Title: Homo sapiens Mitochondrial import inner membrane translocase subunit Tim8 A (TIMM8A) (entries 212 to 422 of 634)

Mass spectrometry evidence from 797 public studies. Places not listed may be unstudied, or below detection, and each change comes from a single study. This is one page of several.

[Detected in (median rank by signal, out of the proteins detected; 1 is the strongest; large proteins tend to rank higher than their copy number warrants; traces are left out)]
- BE(2)-C cells  #1700 of 3500 (1 study)
- kidney  #1500 of 2700 (2 studies, 1400 to 1600)
- MM.1S cells  #2200 of 5600 (6 studies, 860 to 2600)
- myocardium  #2200 of 6000 (1 study)
- lung  #2400 of 6700 (4 studies, 1700 to 6000)
- frontal cortex  #1900 of 4100 (3 studies, 710 to 2600)
- naive T cells  #2200 of 5400 (1 study)
- ovarian tumor  #2500 of 7300 (3 studies, 1400 to 4100)
- acute myeloid leukemia cells  #1900 of 4300 (1 study)
- HUVEC  #2600 of 7500 (4 studies, 2000 to 2900)
- iPS cells  #1900 of 4300 (3 studies, 1900 to 2700)
- gingival fibroblasts (Homo sapiens with Human alphaherpesvirus 1)  #2100 of 5200 (1 study)
- umbilical cord blood  #1400 of 2200 (1 study)
- prostate cancer cells  #2700 of 8400 (2 studies, 2100 to 3400)
- SIG-M5 cells  #2300 of 5800 (1 study)
- A549-ACE2 cells (Homo sapiens with Severe acute respiratory syndrome-related coronavirus)  #2200 of 5700 (1 study)
- JeKo-1 cells  #2200 of 5500 (1 study)
- pheochromocytoma cells  #1800 of 3600 (1 study)
- HPAF-II cells  #2100 of 4900 (1 study)
- synovial fibroblasts  #1900 of 4100 (2 studies, 1100 to 2800)
- neurons  #2300 of 5800 (1 study)
- Capan-2 cells  #2100 of 4900 (1 study)
- HEL cells  #2200 of 5500 (1 study)
- esophagus  #1900 of 4100 (2 studies, 1500 to 2400)
- T47D cells  #1900 of 3800 (3 studies, 1800 to 3200)
- MDA-MB-435 cells  #1400 of 2000 (1 study)
- LN-18 cells  #1400 of 2300 (1 study)
- RKO cells  #2500 of 6500 (6 studies, 1300 to 4700)
- placenta  #1500 of 2500 (1 study)
- Caki-1 cells  #1400 of 2200 (1 study)
- adipose-derived stem cells  #1700 of 3100 (1 study)
- A549-ACE2 cells  #2300 of 5400 (2 studies, 2200 to 2400)
- tumor pericytes  #2300 of 5600 (1 study)
- RD cells  #2700 of 7700 (2 studies, 1700 to 3800)
- ascending colon  #1500 of 2300 (1 study)
- MEG-01 cells  #2700 of 7300 (2 studies, 1000 to 4300)
- RC-K8 cells  #2800 of 7800 (1 study)
- monocyte-derived mature dendritic cells (Homo sapiens with Human alphaherpesvirus 1)  #1900 of 3900 (1 study)
- N/TERT-1 keratinocytes  #2600 of 6900 (1 study)
- primary hepatocytes  #1800 of 3300 (2 studies, 590 to 3000)
- OV81.2 cells  #2700 of 7200 (1 study)
- cardiac organoids  #2300 of 5200 (2 studies, 1000 to 3500)
- ChiPS4 cells  #2000 of 3900 (1 study)
- SNU-C5 cells (Homo sapiens with Escherichia coli)  #3000 of 9100 (1 study)
- colon mucosa  #2200 of 4900 (1 study)
- brainstem organoids  #1700 of 3000 (1 study)
- PL45 cells  #1600 of 2500 (1 study)
- LS174T cells  #1900 of 3500 (1 study)
- umbilical vein endothelial cells  #2400 of 5600 (4 studies, 1600 to 3200)
- colorectal tumor  #2300 of 5100 (4 studies, 1600 to 2700)
- double-positive cells  #2400 of 5800 (1 study)
- ECRF24 cells  #1800 of 3300 (1 study)
- BT40 cells  #2200 of 4600 (1 study)
- RCC4 cells  #2600 of 6300 (1 study)
- THP-1 macrophages  #2300 of 4900 (5 studies, 700 to 3000)
- WaGa cells (Homo sapiens with Merkel cell polyomavirus)  #2100 of 4200 (1 study)
- intestine  #1500 of 2200 (1 study)
- cerebral organoids  #2300 of 5100 (4 studies, 1300 to 3300)
- Jurkat cells  #2600 of 6500 (9 studies, middle half 2000 to 3400)
- HCT116 cells  #2300 of 4900 (23 studies, middle half 1800 to 3200)
- Merkel cell carcinoma xenograft tumor (Homo sapiens with Mus musculus)  #3400 of 11000 (1 study)
- HaCaT cells  #2300 of 4900 (6 studies, 1100 to 3700)
- mature monocyte-derived dendritic cells  #2000 of 3800 (1 study)
- blood neutrophils  #2000 of 4000 (1 study)
- Ramos cells  #2400 of 5500 (2 studies, 1900 to 3000)
- neutrophils  #2000 of 3800 (2 studies, 1400 to 2600)
- A549 cells (Homo sapiens with Simian adenovirus Y25 with Severe acute respiratory syndrome coronavirus 2)  #2600 of 6400 (1 study)
- MDA-MB-415 cells  #2100 of 4000 (1 study)
- skin mast cells  #1800 of 2900 (1 study)
- NB4 cells  #2300 of 4900 (2 studies, 1800 to 2800)
- HL-60 cells  #2400 of 5500 (4 studies, 1400 to 3600)
- pancreatic tumor epithelium  #1800 of 3200 (1 study)
- UT-7 cells  #2500 of 5900 (1 study)
- pancreatic islets  #2700 of 6900 (1 study)
- SNU-C5 cells  #2900 of 8000 (1 study)
- MDA-MB-468 cells  #2700 of 6700 (3 studies, 1300 to 3600)
- CD4+CCR6+ T cells  #2300 of 5000 (1 study)
- HEL92.1.7 cells  #2500 of 5800 (1 study)
- NCI-H929 cells  #3000 of 8500 (1 study)
- Caco-2 cells (Homo sapiens with Severe acute respiratory syndrome coronavirus 2)  #2300 of 4700 (2 studies, 1600 to 2900)
- MM6 cells  #2600 of 5900 (1 study)
- monocyte-derived mature dendritic cells  #2100 of 3900 (1 study)
- jejunal mucosa  #2700 of 6400 (1 study)
- premotor cortex  #2000 of 3700 (1 study)
- U2OS cells  #2700 of 6400 (11 studies, middle half 2400 to 3300)
- A549 cells (Homo sapiens with Influenza A virus)  #2800 of 7100 (4 studies, 2500 to 3100)
- liver spheroids  #2000 of 3700 (2 studies, 1000 to 3100)
- exocrine pancreas  #2600 of 5800 (2 studies, 2500 to 2600)
- DKFZ-BT66 cells  #2500 of 5700 (1 study)
- adipose tissue mast cells  #1800 of 3000 (1 study)
- HT-29 cells  #3100 of 8300 (4 studies, 1800 to 3800)
- iris  #1800 of 2800 (1 study)
- skeletal muscle myotubes  #2000 of 3400 (2 studies, 1900 to 2000)
- skin fibroblasts  #2300 of 4500 (3 studies, 1800 to 2500)
- prostate  #2300 of 4700 (2 studies, 1700 to 3000)
- CuFi-5 cells  #2100 of 3700 (1 study)
- luminal progenitor cells  #2600 of 5800 (1 study)
- cancer cell lines  #2800 of 6600 (1 study)
- KARPAS-45 cells  #2000 of 3400 (1 study)
- hippocampus  #2400 of 4700 (2 studies, 1800 to 3000)
- monocytes  #1900 of 3000 (1 study)
- SUM159PT cells  #2800 of 6400 (3 studies, 930 to 3100)
- hTERT RPE-1 cells  #3100 of 7800 (2 studies, 2500 to 3600)
- mature monocyte-derived dendritic cells (Homo sapiens with human herpesvirus 2)  #2200 of 3800 (1 study)
- placental villi (Homo sapiens with Zika virus)  #2000 of 3200 (1 study)
- epithelial cells  #1900 of 2900 (1 study)
- perirhinal cortex  #2500 of 4900 (1 study)
- pancreatic tumor  #3200 of 8200 (2 studies, 2800 to 3600)
- MOLT-4 cells  #2500 of 5000 (1 study)
- cerebral cortex  #2600 of 5500 (3 studies, 1900 to 2700)
- HPDE cells  #1800 of 2500 (1 study)
- SUP-T1 cells  #2000 of 3100 (1 study)
- placental villi  #2000 of 3200 (1 study)
- THP-1 cells  #2300 of 4200 (8 studies, middle half 1300 to 2900)
- cholangiocytes  #3100 of 7500 (1 study)
- CD3+ T cells  #2000 of 3100 (1 study)
- brain microvascular endothelial cells  #2500 of 4900 (5 studies, 2200 to 3400)
- DAOY cells  #3000 of 7000 (1 study)
- lung microvascular endothelial cells  #2400 of 4600 (1 study)
- OCI-AML2 cells  #2600 of 5200 (2 studies)
- iPSC-derived retinal pigment epithelium  #3100 of 7600 (1 study)
- MOLM-13 cells  #3200 of 7600 (2 studies, 3000 to 3300)
- monocyte-derived mature dendritic cells (Homo sapiens with Human alphaherpesvirus 2)  #2300 of 3900 (1 study)
- iPSC-derived podocytes  #2100 of 3400 (1 study)
- OE19 cells  #2100 of 3200 (1 study)
- neural stem cells  #3300 of 8400 (2 studies, 2300 to 4400)
- SD-1 cells  #2800 of 5700 (1 study)
- TEX cells  #3000 of 6800 (1 study)
- SK-N-SH cells (Homo sapiens with Severe acute respiratory syndrome coronavirus 2)  #2500 of 4600 (1 study)
- A549-hACE2 cells  #3000 of 6700 (1 study)
- peripheral blood mononuclear cells  #2900 of 6100 (4 studies, 660 to 4200)
- induced regulatory T cells  #2200 of 3500 (1 study)
- GAMG cells  #3100 of 7000 (2 studies, 3000 to 3200)
- Caco-2 cells  #2200 of 3600 (2 studies, 1500 to 2900)
- urinary bladder  #2500 of 4600 (1 study)
- BT-474 cells  #3300 of 8000 (2 studies, 2700 to 3900)
- entorhinal cortex  #2600 of 4800 (1 study)
- bone marrow plasma cells  #2600 of 4900 (2 studies, 1500 to 3800)
- renal proximal tubular epithelial cells  #3300 of 7500 (1 study)
- dental pulp stem cells  #2500 of 4400 (1 study)
- frontal lobe  #2100 of 3000 (1 study)
- A431/CCKBR cells  #2200 of 3500 (1 study)
- SW48 cells  #2200 of 3400 (1 study)
- conventional CD4+ T cells  #2100 of 3000 (1 study)
- RPE1 cells  #2300 of 3700 (2 studies, 1900 to 2800)
- fibroblasts (Homo sapiens with Human betaherpesvirus 5)  #3100 of 6900 (1 study)
- regulatory T cells  #2100 of 3100 (1 study)
- SET-2 cells  #2900 of 5900 (1 study)
- EOL-1 cells  #2900 of 5900 (1 study)
- Huh7 cells (Homo sapiens with Severe acute respiratory syndrome coronavirus 2)  #2500 of 4200 (1 study)
- JJN-3 cells  #3500 of 8400 (1 study)
- SW480 and SW620 cells  #2300 of 3700 (1 study)
- AsPC-1 cells  #2600 of 4600 (2 studies, 1100 to 4100)
- urothelial cells  #3300 of 7500 (1 study)
- UM-UC-3 cells  #2800 of 5200 (1 study)
- renal proximal tubular epithelial cells (Homo sapiens with BK polyomavirus)  #3300 of 7500 (1 study)
- DKFZ-BT40 cells  #2900 of 5600 (1 study)
- cortical organoids  #2900 of 5500 (2 studies, 2500 to 3200)
- mesenchymal stem cells  #3300 of 7200 (2 studies, 3200 to 3400)
- HMy2.C1R cells  #3400 of 7700 (1 study)
- PEER cells  #2300 of 3400 (1 study)
- ABC-1 cells  #2200 of 3300 (1 study)
- cultured adipocytes  #3000 of 6000 (1 study)
- HepAD38 cells  #2600 of 4400 (1 study)
- bone marrow mesenchymal progenitor cells  #2300 of 3500 (1 study)
- KG-1a cells  #3000 of 6000 (1 study)
- SK-N-BE(2) cells (Homo sapiens with Human alphaherpesvirus 3)  #2900 of 5600 (1 study)
- MCF7 and T47D cells  #3400 of 7400 (1 study)
- urothelial cells (Homo sapiens with BK polyomavirus)  #3400 of 7500 (1 study)
- pancreas  #3100 of 6300 (2 studies, 1900 to 4300)
- Ewing sarcoma cells  #3400 of 7300 (1 study)
- CD34+ bone marrow cells  #2500 of 4100 (1 study)
- skin-derived mast cells  #2500 of 4100 (1 study)
- RPTEC/TERT1 cells  #2500 of 4000 (1 study)
- colon  #2600 of 4400 (3 studies, 2500 to 2700)
- SKM-1 cells  #3100 of 6000 (1 study)
- CA1 region of hippocampus  #2900 of 5300 (1 study)
- jejunal enteroids  #3300 of 6700 (1 study)
- A-498 cells  #3400 of 7400 (1 study)
- T24 cells  #3000 of 5700 (3 studies, 420 to 3200)
- skull  #2600 of 4200 (2 studies, 1900 to 3300)
- bone marrow mesenchymal stromal cells  #2800 of 4800 (2 studies, 2400 to 3200)
- iPSC-derived microglia  #3200 of 6500 (1 study)
- PLB-985 cells  #3100 of 5900 (1 study)
- lentoid bodies  #3800 of 8700 (1 study)
- PL-21 cells  #3100 of 5700 (1 study)
- blood platelets  #2600 of 4100 (1 study)
- ileum  #2400 of 3500 (1 study)
- OCI-AML5 cells  #3100 of 5900 (1 study)
- activated CD4+ T cells  #2400 of 3400 (1 study)
- placenta barrier model  #3400 of 7000 (1 study)
- head and neck squamous cell carcinoma tumor  #3900 of 9200 (1 study)
- BT-549 cells  #3000 of 5400 (2 studies, 1500 to 4600)
- N/TERT keratinocytes  #2800 of 4700 (1 study)
- breast  #3300 of 6600 (2 studies, 3100 to 3600)
- iPSC-derived neuronal cells  #3600 of 7600 (1 study)
- fibroblasts  #3500 of 7300 (3 studies, 2400 to 4400)
- HPNE cells  #2900 of 4900 (1 study)
- AC16 cells (Homo sapiens with Severe acute respiratory syndrome coronavirus 2)  #2700 of 4400 (1 study)
- temporal lobe  #2600 of 3800 (1 study)
- A549-hACE2 cells (Homo sapiens with Severe acute respiratory syndrome coronavirus 2)  #3400 of 6700 (1 study)
- SNU-423 cells  #3400 of 6600 (1 study)
- prefrontal cortex  #3900 of 8500 (1 study)
- KG-1 cells  #3300 of 6000 (1 study)
- A549 cells (Homo sapiens with Severe acute respiratory syndrome coronavirus 2)  #3300 of 6000 (2 studies, 2200 to 4300)
- BeWo b30 cells  #2700 of 4000 (1 study)
- OVCAR-8 cells  #3400 of 6300 (2 studies, 2500 to 4200)
- endothelial cells  #2800 of 4300 (1 study)
- proximal tubular epithelial cells  #3400 of 6400 (1 study)
- vertebra  #3200 of 5700 (1 study)
- KYSE-270 cells  #3900 of 8300 (1 study)